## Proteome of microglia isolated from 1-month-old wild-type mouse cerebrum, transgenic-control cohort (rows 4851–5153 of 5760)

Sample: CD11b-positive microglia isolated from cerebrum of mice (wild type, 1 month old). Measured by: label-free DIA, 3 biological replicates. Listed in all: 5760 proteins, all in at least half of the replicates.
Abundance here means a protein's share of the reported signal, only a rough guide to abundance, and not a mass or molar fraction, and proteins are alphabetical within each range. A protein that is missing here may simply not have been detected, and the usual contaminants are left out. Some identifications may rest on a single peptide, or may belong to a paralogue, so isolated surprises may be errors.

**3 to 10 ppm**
- Abcb4 – Phosphatidylcholine translocator ABCB4
- Abcb6 – ATP-binding cassette sub-family B member 6
- Abcb8 – Mitochondrial potassium channel ATP-binding subunit
- Abcd2 – ATP-binding cassette sub-family D member 2
- Abcg1 – ATP-binding cassette sub-family G member 1
- Abl2 – Tyrosine-protein kinase ABL2
- Acot11 – Acyl-coenzyme A thioesterase 11
- Adnp – Activity-dependent neuroprotector homeobox protein
- Alg6 – Dolichyl pyrophosphate Man9GlcNAc2 alpha-1,3-glucosyltransferase
- Anapc2 – Anaphase-promoting complex subunit 2
- Ankh – Mineralization regulator ANKH
- Ap4b1 – AP-4 complex subunit beta-1
- Ap5b1 – AP-5 complex subunit beta-1
- Apba1 – Amyloid-beta A4 precursor protein-binding family A member 1
- Aplp1 – Amyloid beta precursor like protein 1
- Arfip2 – Arfaptin-2
- Ark2n – Protein ARK2N
- Arln – Sarcoplasmic/endoplasmic reticulum calcium ATPase regulator ARLN
- Armc6 – Armadillo repeat-containing protein 6
- Arrdc1 – Arrestin domain-containing protein 1
- Atg4c – Cysteine protease ATG4C
- Atp2a3 – Sarcoplasmic/endoplasmic reticulum calcium ATPase 3
- Atrx – Transcriptional regulator ATRX
- Avl9 – Late secretory pathway protein AVL9 homolog
- Bmpr2 – Bone morphogenetic protein receptor type-2
- Bop1 – Ribosome biogenesis protein BOP1
- Brat1 – Integrator complex assembly factor BRAT1
- Brd2 – Bromodomain-containing protein 2
- Bsdc1 – BSD domain-containing protein 1
- Bud23 – 18S rRNA (guanine-N(7))-methyltransferase
- C5ar2 – C5a anaphylatoxin chemotactic receptor 2
- Cadm1 – Cell adhesion molecule 1
- Cadps – Calcium-dependent secretion activator 1
- Cant1 – Soluble calcium-activated nucleotidase 1
- Cav2 – Caveolin-2
- Ccdc7a – Coiled-coil domain-containing protein 7A
- Ccdc91 – Coiled-coil domain-containing protein 91
- Ccnd1 – G1/S-specific cyclin-D1
- Cd14 – Monocyte differentiation antigen CD14
- Cd1d1 – Antigen-presenting glycoprotein CD1d1
- Cdc42se1 – CDC42 small effector protein 1
- Cdk17 – Cyclin-dependent kinase 17
- Cdkn2aipnl – CDKN2AIP N-terminal-like protein
- Cds1 – Phosphatidate cytidylyltransferase 1
- Cerk – Ceramide kinase
- Cers5 – Ceramide synthase 5
- Cers6 – Ceramide synthase 6
- Chmp7 – Charged multivesicular body protein 7
- Clcn6 – H(+)/Cl(-) exchange transporter 6
- Cnep1r1 – Nuclear envelope phosphatase-regulatory subunit 1
- Cnnm3 – Metal transporter CNNM3
- Cnot4 – CCR4-NOT transcription complex subunit 4
- Col4a1 – Collagen alpha-1(IV) chain
- Coq5 – 2-methoxy-6-polyprenyl-1,4-benzoquinol methylase, mitochondrial
- Coq7 – NADPH-dependent 3-demethoxyubiquinone 3-hydroxylase, mitochondrial
- Coq8b – Atypical kinase COQ8B, mitochondrial
- Cox17 – Cytochrome c oxidase copper chaperone
- Csnk1g2 – Casein kinase I isoform gamma-2
- Ctcf – Transcriptional repressor CTCF
- Ctif – CBP80/20-dependent translation initiation factor
- Ctnna2 – Catenin alpha-2
- Cyp27a1 – Sterol 26-hydroxylase, mitochondrial
- Cyp4f3 – Cytochrome P450 4F3
- D8Ertd738e – Leydig cell tumor 10 kDa protein homolog
- Dda1 – DET1- and DDB1-associated protein 1
- Ddx56 – Probable ATP-dependent RNA helicase DDX56
- Dffb – DNA fragmentation factor subunit beta
- Dhx58 – ATP-dependent RNA helicase DHX58
- Dlg4 – Disks large homolog 4
- Dmac2l – ATP synthase subunit s, mitochondrial
- Dmtn – Dematin
- Dmxl2 – DmX-like protein 2
- Dnaaf5 – Dynein axonemal assembly factor 5
- Dnajb12 – DnaJ homolog subfamily B member 12
- Dnajb14 – DnaJ homolog subfamily B member 14
- Dpy19l4 – Probable C-mannosyltransferase DPY19L4
- Dusp7 – Dual specificity protein phosphatase 7
- Ears2 – Nondiscriminating glutamyl-tRNA synthetase EARS2, mitochondrial
- Eif4ebp2 – Eukaryotic translation initiation factor 4E-binding protein 2
- Eml5 – Echinoderm microtubule-associated protein-like 5
- Fads2 – Acyl-CoA 6-desaturase
- Fam114a1 – Protein Noxp20
- Fam177a1 – Protein FAM177A1
- Fam210a – Protein FAM210A
- Fbxo2 – F-box only protein 2
- Fggy – FGGY carbohydrate kinase domain-containing protein
- Fmr1 – Fragile X messenger ribonucleoprotein 1
- Foxo3 – Forkhead box protein O3
- Fut8 – Alpha-(1,6)-fucosyltransferase
- Gap43 – Neuromodulin
- Garnl3 – GTPase-activating Rap/Ran-GAP domain-like protein 3
- Gipc2 – PDZ domain-containing protein GIPC2
- Gmeb2 – Glucocorticoid modulatory element-binding protein 2
- Gpalpp1 – GPALPP motifs-containing protein 1
- Gpr107 – Protein GPR107
- Gria2 – Glutamate receptor 2
- Grm3 – Metabotropic glutamate receptor 3
- Gsap – Gamma-secretase-activating protein
- Gtdc1 – tRNA-queuosine alpha-mannosyltransferase
- Gtf2e1 – General transcription factor IIE subunit 1
- Gtf2e2 – General transcription factor IIE subunit 2
- Hacl1 – 2-hydroxyacyl-CoA lyase 1
- Haghl – Hydroxyacylglutathione hydrolase-like protein
- Hbb-y – Hemoglobin subunit epsilon-Y2
- Hbs1l – HBS1-like protein
- Hip1 – Huntingtin-interacting protein 1
- Hmgn1 – Non-histone chromosomal protein HMG-14
- Hspa12a – Heat shock 70 kDa protein 12A
- Hspa12b – Heat shock 70 kDa protein 12B
- Ints10 – Integrator complex subunit 10
- Ints7 – Integrator complex subunit 7
- Itpk1 – Inositol-tetrakisphosphate 1-kinase
- Jmjd7 – Bifunctional peptidase and (3S)-lysyl hydroxylase Jmjd7
- Kansl3 – KAT8 regulatory NSL complex subunit 3
- Katnal1 – Katanin p60 ATPase-containing subunit A-like 1
- Kbtbd11 – Kelch repeat and BTB domain-containing protein 11
- Kcnj10 – ATP-sensitive inward rectifier potassium channel 10
- Kifap3 – Kinesin-associated protein 3
- Kti12 – Protein KTI12 homolog
- Lamc1 – Laminin subunit gamma-1
- Lgi3 – Leucine-rich repeat LGI family member 3
- Lmbrd1 – Lysosomal cobalamin transport escort protein LMBD1
- Lpgat1 – Acyl-CoA:lysophosphatidylglycerol acyltransferase 1
- Lrmda – Leucine-rich melanocyte differentiation-associated protein
- Lrrc58 – Leucine-rich repeat-containing protein 58
- Lrrc75a – Leucine-rich repeat-containing protein 75A
- Lrrc8d – Volume-regulated anion channel subunit LRRC8D
- Lsg1 – Large subunit GTPase 1 homolog
- Madd – MAP kinase-activating death domain protein
- Man1b1 – Endoplasmic reticulum mannosyl-oligosaccharide 1,2-alpha-mannosidase
- Map1a – Microtubule-associated protein 1A
- Map3k2 – Mitogen-activated protein kinase kinase kinase 2
- Map3k20 – Mitogen-activated protein kinase kinase kinase 20
- Map3k7 – Mitogen-activated protein kinase kinase kinase 7
- Map6 – Microtubule-associated protein 6
- Mapda – N6-Methyl-AMP deaminase
- Mcl1 – Induced myeloid leukemia cell differentiation protein Mcl-1 homolog
- Med22 – Mediator of RNA polymerase II transcription subunit 22
- Mepce – 7SK snRNA methylphosphate capping enzyme
- Mettl2 – tRNA N(3)-cytidine methyltransferase METTL2
- Mgat1 – Alpha-1,3-mannosyl-glycoprotein 2-beta-N-acetylglucosaminyltransferase
- Mgat4a – Alpha-1,3-mannosyl-glycoprotein 4-beta-N-acetylglucosaminyltransferase A
- Mif4gd – MIF4G domain-containing protein
- Mkln1 – Muskelin
- Mon1b – Vacuolar fusion protein MON1 homolog B
- Mpp7 – MAGUK p55 subfamily member 7
- Mrpl11 – Large ribosomal subunit protein uL11m
- Mrpl15 – Large ribosomal subunit protein uL15m
- Mrpl18 – Large ribosomal subunit protein uL18m
- Mrpl23 – Large ribosomal subunit protein uL23m
- Mrpl4 – Large ribosomal subunit protein uL4m
- Mrpl40 – Large ribosomal subunit protein mL40
- Mrpl46 – Large ribosomal subunit protein mL46
- Mrpl47 – Large ribosomal subunit protein uL29m
- Mrps21 – Small ribosomal subunit protein bS21m
- Mrps30 – Large ribosomal subunit protein mL65
- Mrps9 – Small ribosomal subunit protein uS9m
- Mrs2 – Magnesium transporter MRS2 homolog, mitochondrial
- mt-Co3 – Cytochrome c oxidase subunit 3
- Mt3 – Metallothionein-3
- Mtfp1 – Mitochondrial fission process protein 1
- Mthfd2 – Bifunctional methylenetetrahydrofolate dehydrogenase/cyclohydrolase, mitochondrial
- Mto1 – 5-taurinomethyluridine-[tRNA] synthase subunit MTO1, mitochondrial
- Mzt2 – Mitotic-spindle organizing protein 2
- Ndrg4 – Protein NDRG4
- Nebl – LIM zinc-binding domain-containing Nebulette
- Nfia – Nuclear factor 1 A-type
- Nlrp3 – NACHT, LRR and PYD domains-containing protein 3
- Nosip – Nitric oxide synthase-interacting protein
- Nr2c2ap – Nuclear receptor 2C2-associated protein
- Nt5m – 5'(3')-deoxyribonucleotidase, mitochondrial
- Nudt13 – NAD(P)H pyrophosphatase NUDT13, mitochondrial
- Nudt19 – Acyl-coenzyme A diphosphatase NUDT19
- Nudt4 – Diphosphoinositol polyphosphate phosphohydrolase 2
- Otud4 – OTU domain-containing protein 4
- Pak4 – Serine/threonine-protein kinase PAK 4
- Palm – Paralemmin-1
- Paqr7 – Membrane progestin receptor alpha
- Pars2 – Probable proline--tRNA ligase, mitochondrial
- Patl1 – Protein PAT1 homolog 1
- Paxbp1 – PAX3- and PAX7-binding protein 1
- Pbrm1 – Protein polybromo-1
- Pcp4l1 – Purkinje cell protein 4-like protein 1
- Pde4a – 3',5'-cyclic-AMP phosphodiesterase 4A
- Pdlim2 – PDZ and LIM domain protein 2
- Pelp1 – Proline-, glutamic acid- and leucine-rich protein 1
- Penk – Proenkephalin-A
- Pex5 – Peroxisomal targeting signal 1 receptor
- Pfkfb2 – 6-phosphofructo-2-kinase/fructose-2,6-bisphosphatase 2
- Phactr4 – Phosphatase and actin regulator 4
- Phyhip – Phytanoyl-CoA hydroxylase-interacting protein
- Phyhipl – Phytanoyl-CoA hydroxylase-interacting protein-like
- Pi4kb – Phosphatidylinositol 4-kinase beta
- Pign – GPI ethanolamine phosphate transferase 1
- Plaat3 – Phospholipase A and acyltransferase 3
- Plxdc1 – Plexin domain-containing protein 1
- Polr2j – DNA-directed RNA polymerase II subunit RPB11
- Polr2k – DNA-directed RNA polymerases I, II, and III subunit RPABC4
- Polr3c – DNA-directed RNA polymerase III subunit RPC3
- Polr3f – DNA-directed RNA polymerase III subunit RPC6
- Ppcdc – Phosphopantothenoylcysteine decarboxylase
- Ppm1l – Protein phosphatase 1L
- Ppp1r10 – Serine/threonine-protein phosphatase 1 regulatory subunit 10
- Ppp1r1b – Protein phosphatase 1 regulatory subunit 1B
- Prkcg – Protein kinase C gamma type
- Prpf38a – Pre-mRNA-splicing factor 38A
- Prpf39 – Pre-mRNA-processing factor 39
- Psen2 – Presenilin-2
- Psmg4 – Proteasome assembly chaperone 4
- Ptbp2 – Polypyrimidine tract-binding protein 2
- Q8C3W1 – Uncharacterized protein C1orf198 homolog
- Q9CWU4 – UPF0690 protein C1orf52 homolog
- Rab23 – Ras-related protein Rab-23
- Rad50 – DNA repair protein RAD50
- Raf1 – RAF proto-oncogene serine/threonine-protein kinase
- Ralbp1 – RalA-binding protein 1
- Ranbp10 – Ran-binding protein 10
- Rars2 – Probable arginine--tRNA ligase, mitochondrial
- Rbks – Ribokinase
- Retreg2 – Reticulophagy regulator 2
- Rgs14 – Regulator of G-protein signaling 14
- Riox1 – Ribosomal oxygenase 1
- Ripk3 – Receptor-interacting serine/threonine-protein kinase 3
- Rmdn2 – Regulator of microtubule dynamics protein 2
- Rnf141 – RING finger protein 141
- Rnf220 – E3 ubiquitin-protein ligase Rnf220
- Rpap1 – RNA polymerase II-associated protein 1
- Rpl22l1 – Ribosomal protein eL22-like 1
- Rps19bp1 – Active regulator of SIRT1
- Rps29 – Small ribosomal subunit protein uS14
- Rsbn1 – Lysine-specific demethylase 9
- Rtf1 – RNA polymerase-associated protein RTF1 homolog
- Sap130 – Histone deacetylase complex subunit SAP130
- Sap18 – Histone deacetylase complex subunit SAP18
- Sarm1 – NAD(+) hydrolase SARM1
- Selenok – Selenoprotein K
- Serinc1 – Serine incorporator 1
- Serpinc1 – Antithrombin-III
- Slc25a25 – Mitochondrial adenyl nucleotide antiporter SLC25A25
- Slc30a1 – Proton-coupled zinc antiporter SLC30A1
- Slc32a1 – Vesicular inhibitory amino acid transporter
- Slc8a2 – Sodium/calcium exchanger 2
- Smarca2 – SWI/SNF-related matrix-associated actin-dependent regulator of chromatin subfamily A member 2
- Smcr8 – Guanine nucleotide exchange protein SMCR8
- Snx15 – Sorting nexin-15
- Snx7 – Sorting nexin-7
- Sos1 – Son of sevenless homolog 1
- Spire1 – Protein spire homolog 1
- Srpk2 – SRSF protein kinase 2
- Ss18 – Protein SSXT
- Ssh3 – Protein phosphatase Slingshot homolog 3
- Stk11ip – Serine/threonine-protein kinase 11-interacting protein
- Strada – STE20-related kinase adapter protein alpha
- Stx1a – Syntaxin-1A
- Supt6h – Transcription elongation factor SPT6
- Surf2 – Surfeit locus protein 2
- Syt3 – Synaptotagmin-3
- Tbpl1 – TATA box-binding protein-like 1
- Tbrg4 – FAST kinase domain-containing protein 4
- Telo2 – Telomere length regulation protein TEL2 homolog
- Terf2 – Telomeric repeat-binding factor 2
- Terf2ip – Telomeric repeat-binding factor 2-interacting protein 1
- Tex2 – Testis-expressed protein 2
- Tia1 – Cytotoxic granule associated RNA binding protein TIA1
- Tle5 – TLE family member 5
- Tlr4 – Toll-like receptor 4
- Tlr6 – Toll-like receptor 6
- Tmem143 – Transmembrane protein 143
- Tmem50a – Transmembrane protein 50A
- Tmod2 – Tropomodulin-2
- Tnip1 – TNFAIP3-interacting protein 1
- Tnip2 – TNFAIP3-interacting protein 2
- Tnks1bp1 – 182 kDa tankyrase-1-binding protein
- Tnr – Tenascin-R
- Top3b – DNA topoisomerase 3-beta-1
- Tor4a – Torsin-4A
- Tox4 – TOX high mobility group box family member 4
- Trim32 – E3 ubiquitin-protein ligase TRIM32
- Trmt1l – tRNA (guanine(27)-N(2))-dimethyltransferase
- Trmu – Mitochondrial tRNA-specific 2-thiouridylase 1
- Tsen54 – tRNA-splicing endonuclease subunit Sen54
- Ttc33 – Tetratricopeptide repeat protein 33
- Ttc7a – Tetratricopeptide repeat protein 7A
- Ttpal – Alpha-tocopherol transfer protein-like
- Ttr – Transthyretin
- Tubgcp4 – Gamma-tubulin complex component 4
- Tyk2 – Non-receptor tyrosine-protein kinase TYK2
- Ubap2l – Ubiquitin-associated protein 2-like
- Ube2j2 – Ubiquitin-conjugating enzyme E2 J2
- Ubr3 – E3 ubiquitin-protein ligase UBR3
- Ubr5 – E3 ubiquitin-protein ligase UBR5
- Ubxn2b – UBX domain-containing protein 2B
- Unk – RING finger protein unkempt homolog
- Usp12 – Ubiquitin carboxyl-terminal hydrolase 12
- Usp30 – Ubiquitin carboxyl-terminal hydrolase 30
- Xdh – Xanthine dehydrogenase/oxidase
- Xrcc6 – X-ray repair cross-complementing protein 6
- Yju2 – Splicing factor YJU2
- Zc3h11a – Zinc finger CCCH domain-containing protein 11A
- Zeb2 – Zinc finger E-box-binding homeobox 2
- Zfand3 – AN1-type zinc finger protein 3
- Zfyve21 – Zinc finger FYVE domain-containing protein 21
- Zyg11b – Protein zyg-11 homolog B